KER1 Slk19p in Candida albicans [Q5ADT0]

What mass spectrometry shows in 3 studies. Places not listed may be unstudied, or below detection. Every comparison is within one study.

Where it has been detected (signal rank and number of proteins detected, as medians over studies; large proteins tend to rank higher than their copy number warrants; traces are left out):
  cultured cells  rank 150 of 3600 (1 study)

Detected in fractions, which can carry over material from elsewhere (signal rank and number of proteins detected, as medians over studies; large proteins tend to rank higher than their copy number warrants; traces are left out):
  cultured cells, mitochondria  rank 72 of 2000 (1 study)
  biofilm, extracellular vesicles  rank 69 of 400 (1 study)